## At1g14620 – Large ribosomal subunit protein mL46 in Arabidopsis thaliana

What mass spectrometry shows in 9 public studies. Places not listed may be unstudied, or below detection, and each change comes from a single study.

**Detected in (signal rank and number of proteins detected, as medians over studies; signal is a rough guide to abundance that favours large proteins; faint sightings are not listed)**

root | no. 1500 of 7100 (4 studies, 330 to 4000)
seedling | no. 2300 of 5600 (4 studies, 1800 to 4400)

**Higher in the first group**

ciaf1-1 mutant vs wild type Col-0 [leaves of mature rosette of Arabidopsis thaliana]: 1.3-fold (n=2)

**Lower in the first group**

bpg2 mutant with heterozygous uS10c deletion vs wild type [3-day-old Arabidopsis thaliana seedlings]: 1.8-fold (n=3)

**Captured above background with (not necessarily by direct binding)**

mtIF3-HA pull-down vs wild-type control pull-down [anti-HA pull-downs from mitochondria purified from Arabidopsis thaliana]: quantified only in mtIF3-HA (n=2)